**OsJ_21740 – Vacuolar proton pump subunit B, Oryza sativa [A3BCW4]**

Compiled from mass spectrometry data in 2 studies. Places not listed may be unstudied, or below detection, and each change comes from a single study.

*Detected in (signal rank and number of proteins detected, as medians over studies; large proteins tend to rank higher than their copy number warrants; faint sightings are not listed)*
seed  rank 670 of 6000 (1 study)
cultured cells  rank 1100 of 1900 (1 study)

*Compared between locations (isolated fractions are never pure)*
seed vs leaf [Oryza sativa]: 4.7x lower (n=3)